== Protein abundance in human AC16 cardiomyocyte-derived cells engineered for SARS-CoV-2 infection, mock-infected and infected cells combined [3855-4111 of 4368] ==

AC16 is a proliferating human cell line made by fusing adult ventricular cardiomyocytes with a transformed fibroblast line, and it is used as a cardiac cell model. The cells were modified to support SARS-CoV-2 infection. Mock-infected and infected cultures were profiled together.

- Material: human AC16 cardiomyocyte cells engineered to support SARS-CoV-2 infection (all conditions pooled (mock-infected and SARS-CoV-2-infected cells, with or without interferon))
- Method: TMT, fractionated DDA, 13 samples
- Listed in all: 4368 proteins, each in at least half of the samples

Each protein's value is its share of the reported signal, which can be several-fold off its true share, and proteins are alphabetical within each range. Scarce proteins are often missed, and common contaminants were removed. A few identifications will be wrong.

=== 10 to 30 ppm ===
Annexin A8-like protein 1 (ANXA8L1/ANXA8); Autophagy protein 5 (ATG5); Elongator complex protein 3 (ELP3); Ectonucleotide pyrophosphatase/phosphodiesterase family member 1 (ENPP1); FLYWCH family member 2 (FLYWCH2); Glutamine amidotransferase-like class 1 domain-containing protein 1 (GATD1); Heparan sulfate 2-O-sulfotransferase 1 (HS2ST1); Galectin-3-binding protein (LGALS3BP); Lipase maturation factor 2 (LMF2); Mitofusin-2 (MFN2); NBAS subunit of NRZ tethering complex (NBAS); Serine/threonine-protein phosphatase 6 regulatory subunit 1 (PPP6R1); R3H domain-containing protein 4 (R3HDM4); Ras-related protein Rab-22A (RAB22A); E3 ubiquitin-protein ligase RNF213 (RNF213); Sorting nexin-4 (SNX4); Serine racemase (SRR); Tetratricopeptide repeat protein 17 (TTC17); Ubiquitin carboxyl-terminal hydrolase 36 (USP36).

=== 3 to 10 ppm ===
Acetoacetyl-CoA synthetase (AACS); Iron-sulfur clusters transporter ABCB7, mitochondrial (ABCB7); Alpha-actinin-2 (ACTN2); Aldehyde dehydrogenase, mitochondrial (ALDH2); Aldehyde dehydrogenase family 3 member A2 (ALDH3A2); Ankyrin-2 (ANK2/ANK1/ANK3); AP-2 complex subunit sigma (AP2S1); AP-4 complex subunit epsilon-1 (AP4E1); Rho GTPase-activating protein 21 (ARHGAP21); Damage-control phosphatase ARMT1 (ARMT1); Histone chaperone ASF1B (ASF1B/ASF1A); Autophagy-related protein 16-1 (ATG16L1); Cysteine protease ATG4B (ATG4B); Ubiquitin-like modifier-activating enzyme ATG7 (ATG7); Phospholipid-transporting ATPase IG (ATP11C); Ataxin-1 (ATXN1); Ataxin-3 (ATXN3); Lipid droplet-regulating VLDL assembly factor AUP1 (AUP1); BAG family molecular chaperone regulator 5 (BAG5); BCAS3 microtubule associated cell migration factor (BCAS3); Biogenesis of lysosome-related organelles complex 1 subunit 5 (BLOC1S5); Nuclear nucleic acid-binding protein C1D (C1D); UPF0598 protein C8orf82 (C8orf82); Carbonic anhydrase 9 (CA9); VWFA and cache domain-containing protein 1 (CACHD1); Calpain-5 (CAPN5); Histone-arginine methyltransferase CARM1 (CARM1); Caspase-4 (CASP4).
CD151 antigen (CD151); CD99 antigen-like protein 2 (CD99L2); Serine/threonine-protein kinase MRCK alpha (CDC42BPA); Cdc42 effector protein 3 (CDC42EP3); Centromere protein W (CENPW); Centrosomal protein of 41 kDa (CEP41); Inactive glycosyltransferase 25 family member 3 (CERCAM); Ceramide transfer protein (CERT1); CLK4-associating serine/arginine rich protein (CLASRP); Chloride channel CLIC-like protein 1 (CLCC1); CAP-Gly domain-containing linker protein 2 (CLIP2); Conserved oligomeric Golgi complex subunit 3 (COG3); COMM domain-containing protein 8 (COMMD8); Protein disulfide isomerase CRELD1 (CRELD1); Rootletin (CROCC); CREB-regulated transcription coactivator 2 (CRTC2); Protein CUSTOS (CUSTOS); CXXC-type zinc finger protein 1 (CXXC1); Dystroglycan 1 (DAG1); C-myc promoter-binding protein (DENND4A); Deoxyhypusine synthase (DHPS); Dickkopf-related protein 2 (DKK2/DKK1); Disks large-associated protein 4 (DLGAP4); 5-hydroxymethyl-dUMP N-hydrolase (DNPH1); Dedicator of cytokinesis protein 1 (DOCK1); Dedicator of cytokinesis protein 10 (DOCK10); Dedicator of cytokinesis protein 5 (DOCK5); Zinc finger protein ubi-d4 (DPF2).
Dysbindin (DTNBP1); Histone-lysine N-methyltransferase EHMT1 (EHMT1); Protein 4.1 (EPB41); Band 4.1-like protein 1 (EPB41L1); DNA excision repair protein ERCC-6 (ERCC6); Electron transfer flavoprotein-ubiquinone oxidoreductase, mitochondrial (ETFDH); Transcription factor ETV6 (ETV6); Exocyst complex component 2 (EXOC2); Exocyst complex component 5 (EXOC5); Constitutive coactivator of PPAR-gamma-like protein 2 (FAM120C); Protein FAM133B (FAM133B/FAM133A); Protein FAM136A (FAM136A); F-box only protein 7 (FBXO7); Squalene synthase (FDFT1); Adrenodoxin, mitochondrial (FDX1); FHF complex subunit HOOK interacting protein 2A (FHIP2A); Formin-like protein 3 (FMNL3); Fos-related antigen 1 (FOSL1); Forkhead box protein J2 (FOXJ2); GA-binding protein subunit beta-1 (GABPB1); Intron Large complex component GCFC2 (GCFC2); DNA replication complex GINS protein PSF2 (GINS2); GDP-mannose 4,6 dehydratase (GMDS); Glucocorticoid modulatory element-binding protein 1 (GMEB1); GMP reductase 2 (GMPR2); Guanine nucleotide-binding protein subunit alpha-13 (GNA13); G protein-coupled receptor kinase 3 (GRK3/GRK2); Transcription initiation factor IIA subunit 1 (GTF2A1).
HCLS1-associated protein X-1 (HAX1); Probable helicase with zinc finger domain (HELZ); Probable E3 ubiquitin-protein ligase HERC1 (HERC1); Homocysteine-responsive endoplasmic reticulum-resident ubiquitin-like domain member 1 protein (HERPUD1); Hypoxia-inducible factor 1-alpha inhibitor (HIF1AN); Iron-sulfur cluster co-chaperone protein HscB (HSCB); Heat shock 70 kDa protein 13 (HSPA13); Checkpoint protein HUS1 (HUS1); Insulin-like growth factor-binding protein 7 (IGFBP7); Inositol polyphosphate-4-phosphatase type I A (INPP4A); Integrator complex subunit 11 (INTS11); Lysine-specific demethylase 2A (KDM2A); Kinesin-like protein KIF15 (KIF15); Kelch domain-containing protein 4 (KLHDC4); Lysine-rich nucleolar protein 1 (KNOP1); Serine beta-lactamase-like protein LACTB, mitochondrial (LACTB); Laminin subunit beta-2 (LAMB2); Ragulator complex protein LAMTOR2 (LAMTOR2); Ragulator complex protein LAMTOR5 (LAMTOR5); LIX1-like protein (LIX1L); Lon protease homolog 2, peroxisomal (LONP2); Lysophospholipid acyltransferase LPCAT4 (LPCAT4); Leucine-rich repeat and calponin homology domain-containing protein 1 (LRCH1); Leucine-rich repeat-containing protein 20 (LRRC20); Leucine-rich repeat-containing protein 7 (LRRC7); U6 snRNA-associated Sm-like protein LSm7 (LSM7); Core histone macro-H2A.2 (MACROH2A2); Dual specificity mitogen-activated protein kinase kinase 7 (MAP2K7).
Midasin (MDN1); Mediator of RNA polymerase II transcription subunit 1 (MED1); Mediator of RNA polymerase II transcription subunit 12 (MED12); Mediator of RNA polymerase II transcription subunit 21 (MED21); Methyltransferase-like 26 (METTL26); Muskelin (MKLN1); Cyanocobalamin reductase / alkylcobalamin dealkylase (MMACHC); MMS19 nucleotide excision repair protein homolog (MMS19); MRG/MORF4L-binding protein (MRGBP); Large ribosomal subunit protein uL24m (MRPL24); Large ribosomal subunit protein mL53 (MRPL53); Small ribosomal subunit protein uS14m (MRPS14); Small ribosomal subunit protein bS6m (MRPS6); Metaxin-1 (MTX1); Myelin expression factor 2 (MYEF2); Unconventional myosin-Va (MYO5A); Myopalladin (MYPN); Nck-associated protein 1-like (NCKAP1L); NADH dehydrogenase [ubiquinone] 1 alpha subcomplex assembly factor 4 (NDUFAF4); NADH dehydrogenase [ubiquinone] 1 beta subcomplex subunit 1 (NDUFB1); Neuroguidin (NGDN); Uncharacterized protein NKAPD1 (NKAPD1); N-myc-interactor (NMI); Nucleolar protein 12 (NOL12); Probable aminopeptidase NPEPL1 (NPEPL1); Nuclear receptor-binding factor 2 (NRBF2); OTU domain-containing protein 7B (OTUD7B); Mitochondrial inner membrane protein OXA1L (OXA1L).
Endoplasmic reticulum protein SC65 (P3H4); Pantothenate kinase 2, mitochondrial (PANK2/PANK3/PANK1); Poly(ADP-ribose) glycohydrolase (PARG); PDZ domain-containing protein 11 (PDZD11); Serine/threonine-protein kinase N1 (PKN1); Putative phospholipase B-like 2 (PLBD2); Pleckstrin homology domain-containing family A member 3 (PLEKHA3); Podocalyxin (PODXL); DNA polymerase beta (POLB); Serine/threonine-protein phosphatase 6 regulatory subunit 2 (PPP6R2); Inactive tyrosine-protein kinase PRAG1 (PRAG1); Proline-rich protein 11 (PRR11); Proteasome assembly chaperone 2 (PSMG2); Queuine tRNA-ribosyltransferase catalytic subunit 1 (QTRT1); Queuine tRNA-ribosyltransferase accessory subunit 2 (QTRT2); Ras-related protein Rab-23 (RAB23); Ras-related protein Rab-31 (RAB31); E3 ubiquitin-protein ligase RAD18 (RAD18); UV excision repair protein RAD23 homolog A (RAD23A); RAF proto-oncogene serine/threonine-protein kinase (RAF1); Ras GTPase-activating protein 1 (RASA1); RNA-binding protein 5 (RBM5); DNA-binding protein REPIN1 (REPIN1); RanBP2-like and GRIP domain-containing protein 3 (RGPD3); E3 ubiquitin-protein transferase RMND5A (RMND5A); E3 ubiquitin-protein ligase RNF169 (RNF169); Histone deacetylase complex subunit SAP30 (SAP30); SAM and SH3 domain-containing protein 1 (SASH1).
Splicing factor, arginine/serine-rich 19 (SCAF1); Schwannomin-interacting protein 1 (SCHIP1/IQCJ-SCHIP1); Sex comb on midleg-like protein 2 (SCML2); Serine dehydratase-like (SDSL); Actin-histidine N-methyltransferase (SETD3); SAGA-associated factor 29 (SGF29); N-sulphoglucosamine sulphohydrolase (SGSH); Monocarboxylate transporter 10 (SLC16A10); Long-chain fatty acid transport protein 4 (SLC27A4); Choline transporter-like protein 2 (SLC44A2); Structural maintenance of chromosomes protein 1B (SMC1B); Protein-lysine N-methyltransferase SMYD4 (SMYD4); SPRY domain-containing protein 4 (SPRYD4); Protein SPT2 homolog (SPTY2D1); Cohesin subunit SA-2 (STAG2); StAR-related lipid transfer protein 13 (STARD13); Striatin-interacting protein 1 (STRIP1); Syntaxin-16 (STX16); Syntaxin-binding protein 4 (STXBP4); SURP and G-patch domain-containing protein 1 (SUGP1); Sulfite oxidase, mitochondrial (SUOX); Surfeit locus protein 2 (SURF2); Syncoilin (SYNC); Synemin (SYNM); Transcription initiation factor TFIID subunit 9 (TAF9/TAF9B); Trichohyalin (TCHH/KIAA2012); Telomeric repeat-binding factor 2 (TERF2); Testis-expressed protein 264 (TEX264).
Triokinase/FMN cyclase (TKFC); Transmembrane protein 201 (TMEM201); Transmembrane protein 87A (TMEM87A); Trinucleotide repeat-containing gene 6B protein (TNRC6B); TOM1-like protein 2 (TOM1L2); Mitochondrial import receptor subunit TOM5 homolog (TOMM5); Mitochondrial import receptor subunit TOM6 homolog (TOMM6); Tonsoku-like protein (TONSL); Trafficking protein particle complex subunit 5 (TRAPPC5); Trafficking protein particle complex subunit 8 (TRAPPC8); Tripartite motif-containing protein 16 (TRIM16); tRNA (guanine(37)-N(1))-methyltransferase (TRMT5); tRNA (adenine(58)-N(1))-methyltransferase non-catalytic subunit TRM6 (TRMT6); tRNA 2'-phosphotransferase 1 (TRPT1); Alpha-tocopherol transfer protein-like (TTPAL); Tuftelin (TUFT1); Terminal uridylyltransferase 7 (TUT7); Golgi apparatus membrane protein TVP23 homolog B (TVP23B); Ubiquitin-conjugating enzyme E2 R2 (UBE2R2/CDC34); Ubiquilin-4 (UBQLN4); E3 ubiquitin-protein ligase UBR2 (UBR2); E3 ubiquitin-protein ligase UBR5 (UBR5); BRCA1-A complex subunit RAP80 (UIMC1); U3 small nucleolar RNA-associated protein 15 homolog (UTP15); Protein virilizer homolog (VIRMA); Vitamin K epoxide reductase complex subunit 1-like protein 1 (VKORC1L1); Vacuolar protein sorting-associated protein 18 homolog (VPS18); Syndetin (VPS50).
WASH complex subunit 2C (WASHC2C); Wee1-like protein kinase (WEE1); DNA repair protein complementing XP-C cells (XPC); 5'-3' exoribonuclease 1 (XRN1); Endoribonuclease YbeY (YBEY); Zinc finger CCCH domain-containing protein 3 (ZC3H3); Zinc finger CCCH-type antiviral protein 1-like (ZC3HAV1L); AN1-type zinc finger protein 2A (ZFAND2A); Abscission/NoCut checkpoint regulator (ZFYVE19); Zinc finger protein 227 (ZNF227/ZNF664); Zinc finger protein 428 (ZNF428); Zinc finger protein 581 (ZNF581); U2 small nuclear ribonucleoprotein auxiliary factor 35 kDa subunit-related protein 2 (ZRSR2/ZRSR2P1); Outer kinetochore KNL1 complex subunit ZWINT (ZWINT).